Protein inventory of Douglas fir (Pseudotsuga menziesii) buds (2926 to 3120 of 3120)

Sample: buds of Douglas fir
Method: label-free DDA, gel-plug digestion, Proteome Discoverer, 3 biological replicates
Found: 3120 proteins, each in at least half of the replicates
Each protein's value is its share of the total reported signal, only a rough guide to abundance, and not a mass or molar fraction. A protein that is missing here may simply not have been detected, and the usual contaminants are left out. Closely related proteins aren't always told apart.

gene_or_accession	description	amount (ppm)	found_in
PSME_00041976-RA	dihydropyrimidinase	6.9	2/3
PSME_00007302-RA	In2-1 protein	6.8	3/3
PSME_00038375-RA	receptor-like protein kinase THESEUS 1	6.8	3/3
PSME_00055729-RA	17.4 kDa class III heat shock protein	6.8	3/3
PSME_00044646-RA		6.8	2/3
PSME_00029757-RA	GDSL esterase/lipase At4g01130-like	6.7	3/3
PSME_00035591-RA	A-kinase anchor protein 12-like isoform X3	6.7	3/3
PSME_00003885-RA	probable dolichyl-diphosphooligosaccharide--protein glycosyltransferase subunit 3B	6.7	3/3
PSME_00056987-RA	G1-like protein	6.6	2/3
PSME_00005983-RA	caleosin isoform X1	6.6	3/3
PSME_00044352-RA	dehydrin Rab18-like	6.6	3/3
PSME_00049325-RA	protein SRG1-like	6.6	3/3
PSME_00042796-RA	Acid phosphatase 1	6.6	2/3
PSME_00051116-RA	delta(3,5)-Delta(2,4)-dienoyl-CoA isomerase, mitochondrial-like	6.6	2/3
PSME_00053452-RA	pyruvate kinase, cytosolic isozyme	6.5	2/3
PSME_00034306-RA	yth domain-containing protein, putative	6.5	3/3
PSME_00032697-RA	guanylate-binding protein 5	6.5	2/3
PSME_00049802-RA	UDP-glycosyltransferase 92A1	6.5	2/3
PSME_00045591-RA	basic blue protein-like	6.4	3/3
PSME_00008156-RA	Long chain acyl-CoA synthetase 7	6.4	2/3
PSME_00000104-RA	glutamate decarboxylase 1	6.4	2/3
PSME_00012519-RA	cell division control protein 2 homolog	6.4	2/3
PSME_00016532-RA	probable inactive purple acid phosphatase 1	6.4	3/3
PSME_00021291-RA	phosphoenolpyruvate carboxylase 4-like	6.3	3/3
PSME_00022645-RA	probable polygalacturonase	6.3	3/3
PSME_00008087-RA	LOW QUALITY PROTEIN: probable alanine--tRNA ligase, chloroplastic	6.3	2/3
PSME_00012234-RA	vesicle-associated protein 4-1	6.2	3/3
PSME_00036218-RA	RNA polymerase II-associated protein 3 isoform X2	6.1	2/3
PSME_00027373-RA	subtilisin-like protease SDD1-like	6.1	2/3
PSME_00001062-RA	aspartate carbamoyltransferase, chloroplastic	6.1	3/3
PSME_00015945-RA	beta-amylase 1, chloroplastic	6.1	2/3
PSME_00032582-RA	long chain base biosynthesis protein 2a	6.1	2/3
PSME_00053296-RA	WD repeat-containing protein 82	6	2/3
K1H5_HUMAN		6	2/3
PSME_00026768-RA	prolyl endopeptidase-like	6	2/3
PSME_00033377-RA	tubulin-folding cofactor E	5.9	3/3
PSME_00016221-RA	alcohol dehydrogenase 3	5.9	2/3
PSME_00047572-RA	caleosin isoform X1	5.9	3/3
PSME_00001916-RA	thiol protease aleurain-like	5.9	3/3
PSME_00032385-RA	neutral alpha-glucosidase C-like	5.8	3/3
PSME_00034908-RA	probable methyltransferase PMT26	5.8	3/3
PSME_00024750-RA	quinolinate synthase, chloroplastic	5.8	3/3
PSME_00036265-RA	UDP-glycosyltransferase 72B1-like	5.8	2/3
PSME_00008030-RA	17.1 kDa class II heat shock protein-like	5.8	3/3
PSME_00022495-RA	heterogeneous nuclear ribonucleoprotein 1-like isoform X1	5.7	2/3
PSME_00041032-RA	cell division protein FtsZ homolog 2-2, chloroplastic	5.7	3/3
PSME_00046521-RA	ribonuclease 1-like	5.7	3/3
PSME_00028912-RA	serine carboxypeptidase-like 45	5.7	2/3
PSME_00025038-RA	abietadienol/abietadienal oxidase-like	5.7	2/3
PSME_00022106-RA	translationally-controlled tumor protein homolog	5.6	2/3
PSME_00003939-RA	prolycopene isomerase, chloroplastic	5.6	3/3
PSME_00032646-RA	serine/threonine-protein kinase 24 isoform X2	5.6	3/3
PSME_00028059-RA	dehydrogenase/reductase SDR family member 12-like	5.6	3/3
PSME_00056205-RA	receptor-like protein kinase FERONIA	5.6	2/3
PSME_00029857-RA	acid phosphatase 1-like	5.6	2/3
PSME_00000402-RA	protease Do-like 5, chloroplastic	5.6	3/3
PSME_00006963-RA	DNA (cytosine-5)-methyltransferase 1-like isoform X2	5.5	2/3
PSME_00038945-RA	UPF0603 protein At1g54780, chloroplastic	5.5	2/3
PSME_00031310-RA	Putative pterin-4-alpha-carbinolamine dehydratase	5.5	3/3
PSME_00055362-RA	glutathione S-transferase U17-like	5.5	2/3
PSME_00044806-RA	thioredoxin X, chloroplastic	5.5	3/3
PSME_00046694-RA	Rubredoxin-like superfamily protein	5.5	2/3
PSME_00019499-RA	acetylglutamate kinase, chloroplastic-like	5.5	3/3
PSME_00015702-RA	probable trans-2-enoyl-CoA reductase, mitochondrial	5.5	2/3
PSME_00013998-RA	protein transport protein Sec24-like At4g32640 isoform X2	5.5	3/3
PSME_00056043-RA	BAHD acyltransferase DCR	5.5	3/3
PSME_00035266-RA	7-deoxyloganetin glucosyltransferase	5.4	2/3
PSME_00002506-RA	intracellular hyaluronan-binding protein 4 isoform X1	5.4	3/3
PSME_00041841-RA	(R,S)-reticuline 7-O-methyltransferase-like	5.3	3/3
PSME_00030114-RA	peroxidase 12-like	5.3	3/3
PSME_00014760-RA	pumilio homolog 2-like	5.3	2/3
PSME_00040617-RA	protein fluG isoform X3	5.3	3/3
PSME_00035961-RA	serine/arginine-rich splicing factor RS41 isoform X2	5.2	3/3
PSME_00009974-RA	Cyanate hydratase, putative	5.2	2/3
PSME_00056021-RA	eukaryotic translation elongation factor, putative	5.2	2/3
PSME_00035744-RA	Fe superoxide dismutase 2 isoform 2, partial	5.2	3/3
PSME_00015903-RA	eukaryotic translation initiation factor 4G	5.1	3/3
PSME_00039516-RA	primary amine oxidase	5.1	2/3
PSME_00006819-RA	purple acid phosphatase 23	5.1	3/3
PSME_00002665-RA	poly	5.1	2/3
PSME_00053179-RA	17.6 kDa class I heat shock protein-like	5.1	3/3
PSME_00047035-RA	CAAX prenyl protease 1 homolog	5	2/3
PSME_00006331-RA	18.1 kDa class I heat shock protein-like	5	2/3
PSME_00026943-RA	late embryogenesis abundant protein D-34-like	5	2/3
PSME_00009861-RA	31 kDa ribonucleoprotein, chloroplastic	5	3/3
PSME_00048674-RA	cysteine-rich repeat secretory protein 15	5	2/3
PSME_00042893-RA	isoflavone reductase-like protein	4.9	3/3
PSME_00000498-RA	peptidyl-prolyl cis-trans isomerase CYP38, chloroplastic isoform X2	4.9	2/3
PSME_00036238-RA	aspartic proteinase nepenthesin-2-like	4.9	2/3
PSME_00043204-RA	aspartic proteinase nepenthesin-1	4.8	2/3
PSME_00013813-RA	DNA-directed RNA polymerase V subunit 1	4.8	2/3
PSME_00020650-RA	probable galactinol--sucrose galactosyltransferase 2 isoform X1	4.8	3/3
PSME_00032578-RA	cinnamoyl-CoA reductase 1-like	4.8	3/3
PSME_00037675-RA	glutathione S-transferase U17-like isoform X2	4.8	3/3
PSME_00003288-RA	CCR4-NOT transcription complex subunit 1-like	4.7	2/3
KRHB1_HUMAN		4.7	2/3
PSME_00014217-RA	low-temperature-induced cysteine proteinase	4.7	2/3
PSME_00036887-RA	ATP synthase CF1 beta chain (chloroplast)	4.7	2/3
PSME_00019788-RA	expansin-B16-like	4.7	3/3
PSME_00053340-RA	alpha,alpha-trehalose-phosphate synthase	4.7	3/3
PSME_00020007-RA	haloacid dehalogenase-like hydrolase family protein	4.6	2/3
PSME_00011412-RA	dentin sialophosphoprotein-like	4.6	3/3
PSME_00044349-RA	palmitoyl-acyl carrier protein thioesterase, chloroplastic	4.6	3/3
PSME_00010325-RA	probable 3-hydroxyacyl-CoA dehydrogenase F54C8.1	4.6	2/3
PSME_00003906-RA	D-glycerate 3-kinase, chloroplastic	4.5	3/3
PSME_00000841-RA	threonine dehydratase biosynthetic, chloroplastic	4.5	2/3
PSME_00053828-RA	histone H1-like	4.4	3/3
PSME_00002287-RA	glucose-1-phosphate adenylyltransferase large subunit 1	4.4	2/3
PSME_00050770-RA	caffeic acid 3-O-methyltransferase	4.4	2/3
PSME_00018905-RA	jasmonate O-methyltransferase-like	4.3	2/3
PSME_00005378-RA	vacuolar protein sorting-associated protein 35B	4.3	2/3
PSME_00021305-RA	villin-3-like isoform X1	4.2	3/3
PSME_00034625-RA	protein-tyrosine-phosphatase IBR5	4.2	2/3
PSME_00010153-RA		4.1	2/3
PSME_00015334-RA	probable mannitol dehydrogenase isoform X2	4.1	3/3
PSME_00052271-RA	7-deoxyloganetin glucosyltransferase-like	4.1	2/3
PSME_00000658-RA	probable xyloglucan endotransglucosylase/hydrolase protein 8	4	3/3
PSME_00017619-RA	caffeic acid 3-O-methyltransferase-like	4	2/3
PSME_00026618-RA	6,7-dimethyl-8-ribityllumazine synthase	4	3/3
PSME_00032714-RA	Fatty acid amide hydrolase	4	2/3
PSME_00022590-RA	probable glutathione S-transferase parC	3.9	2/3
PSME_00033686-RA	Xyloglucan endotransglucosylase/hydrolase protein 32 isoform 1	3.9	2/3
PSME_00038982-RA	pyrophosphate-energized vacuolar membrane proton pump-like	3.9	2/3
PSME_00034521-RA	terpene synthase 10-like	3.9	2/3
PSME_00001372-RA	heterogeneous nuclear ribonucleoprotein 1-like	3.9	3/3
PSME_00011513-RA	polyadenylate-binding protein 2	3.9	2/3
PSME_00010223-RA	tetraketide alpha-pyrone reductase 2-like	3.9	3/3
PSME_00011213-RA	probable beta-D-xylosidase 2	3.9	2/3
PSME_00002125-RA	187-kDa microtubule-associated protein AIR9 isoform X1	3.8	3/3
PSME_00050349-RA	Chain A family protein	3.8	3/3
PSME_00025994-RA	alpha-galactosidase	3.8	2/3
PSME_00020464-RA	phosphoglycerate kinase	3.7	2/3
PSME_00016661-RA	EXORDIUM like 2	3.6	3/3
PSME_00046368-RA	acid phosphatase 1	3.6	2/3
PSME_00045631-RA	NAD(P)-binding Rossmann-fold superfamily protein	3.6	2/3
PSME_00002710-RA	aldehyde dehydrogenase family 2 member C4 isoform X1	3.6	3/3
PSME_00005192-RA	ATP binding protein, putative	3.6	2/3
PSME_00036389-RA	RNA-binding protein FUS	3.5	3/3
PSME_00002159-RA	uninformative	3.5	2/3
PSME_00017953-RA	probable linoleate 9S-lipoxygenase 5 isoform X1	3.5	3/3
PSME_00055648-RA	small heat shock protein, chloroplastic-like	3.5	2/3
PSME_00003012-RA	ABC transporter C family member 2	3.5	2/3
PSME_00007160-RA	autophagy-related protein 3 isoform X1	3.4	2/3
PSME_00048508-RA	peroxidase 12	3.4	2/3
PSME_00045455-RA	not_annotated	3.4	2/3
PSME_00025431-RA	probable LRR receptor-like serine/threonine-protein kinase At1g56130	3.4	2/3
PSME_00013056-RA	cleavage and polyadenylation specificity factor subunit 3-I	3.4	2/3
PSME_00000529-RA	putative transcription elongation factor SPT5 homolog 1	3.3	2/3
PSME_00043898-RA	L-arabinokinase	3.3	2/3
PSME_00015051-RA	uncharacterized membrane protein At1g16860-like	3.3	2/3
PSME_00009871-RA	aspartate aminotransferase, chloroplastic	3.2	2/3
PSME_00040454-RA	polyadenylation and cleavage factor homolog 4 isoform X3	3.2	3/3
PSME_00006327-RA	3-dehydrosphinganine reductase TSC10A-like	3.2	2/3
PSME_00010664-RA	polypyrimidine tract-binding protein homolog 1-like isoform X1	3.2	3/3
PSME_00029205-RA	formyltetrahydrofolate deformylase 1, mitochondrial isoform X1	3.2	2/3
PSME_00054912-RA	probable receptor protein kinase TMK1	3.2	2/3
PSME_00037400-RA	adenylosuccinate lyase-like	3.2	2/3
PSME_00045496-RA	3-oxo-Delta(4,5)-steroid 5-beta-reductase	3.1	2/3
PSME_00002985-RA	Beta-glucosidase 17 isoform 2	3.1	3/3
PSME_00042573-RA	ras-related protein RABC1	3	2/3
PSME_00015395-RA	Coatomer subunit beta-1	3	2/3
PSME_00025786-RA	purple acid phosphatase 22	3	2/3
PSME_00038701-RA	farnesyl pyrophosphate synthase 1-like	3	2/3
PSME_00030070-RA	beta-glucosidase 12-like isoform X2	3	3/3
PSME_00043767-RA	not_annotated	2.9	2/3
PSME_00048638-RA	peroxidase 5-like	2.9	2/3
PSME_00006885-RA	bifunctional dihydroflavonol 4-reductase/flavanone 4-reductase	2.9	2/3
PSME_00014932-RA	caffeoylshikimate esterase	2.8	2/3
PSME_00026856-RA	prostaglandin E synthase 2	2.8	2/3
PSME_00031912-RA	bifunctional L-3-cyanoalanine synthase/cysteine synthase 2, mitochondrial isoform X1	2.8	2/3
PSME_00018393-RA		2.8	2/3
PSME_00026747-RA	Sucrose phosphate synthase 3F isoform 5	2.8	2/3
PSME_00025793-RA	probable cysteine proteinase A494	2.8	2/3
PSME_00007384-RA	dihydroflavonol-4-reductase-like	2.5	2/3
PSME_00035206-RA	NAD-dependent epimerase/dehydratase family protein	2.4	2/3
PSME_00051424-RA	Non-specific phospholipase C2	2.4	2/3
PSME_00007364-RA	glycine-rich protein DOT1	2.3	2/3
PSME_00049110-RA	4-coumarate--CoA ligase-like 10	2.2	3/3
PSME_00035477-RA	2-methylene-furan-3-one reductase-like	2.2	2/3
PSME_00022498-RA	methionine S-methyltransferase	2.2	2/3
PSME_00001319-RA	Raffinose synthase family protein isoform 3	2.1	3/3
PSME_00018133-RA	phosphatidate phosphatase LPIN2-like	2.1	3/3
PSME_00011543-RA	uninformative	2.1	2/3
PSME_00049884-RA	protein SRG1	2.1	3/3
PSME_00040254-RA	1-aminocyclopropane-1-carboxylate oxidase	2	2/3
PSME_00018462-RA	NtPRp27-like protein precursor	1.9	3/3
PSME_00040173-RA	bifunctional epoxide hydrolase 2-like	1.8	2/3
PSME_00040104-RA	caleosin isoform X1	1.8	3/3
PSME_00053391-RA	Nitroreductase family protein isoform 1	1.8	2/3
PSME_00008938-RA	dnaJ protein ERDJ2A	1.7	2/3
PSME_00004842-RA	Haloacid dehalogenase-like hydrolase superfamily protein isoform 1	1.7	2/3
PSME_00041937-RA	UDP-glycosyltransferase 74E1	1.6	2/3
PSME_00056576-RA	hydroquinone glucosyltransferase-like	1.5	2/3
PSME_00010658-RA	importin subunit beta-1	1.4	2/3
PSME_00012360-RA	protein ENHANCED DOWNY MILDEW 2	1.2	2/3